Trypanosoma brucei Tb927.6.4950 – Protein mago nashi homolog

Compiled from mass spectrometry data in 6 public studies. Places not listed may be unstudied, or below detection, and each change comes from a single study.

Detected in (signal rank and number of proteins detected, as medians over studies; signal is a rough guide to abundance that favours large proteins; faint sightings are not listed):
cultured cells	rank 1200 of 3700 (4 studies, 1000 to 1500)
bloodstream form	rank 1600 of 3900 (1 study)

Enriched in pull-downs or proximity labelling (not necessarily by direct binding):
Y14-TurboID pull-down vs parental control [streptavidin pull-downs from soluble fraction of Trypanosoma brucei procyclic cells]: quantified only in Y14 (n=2)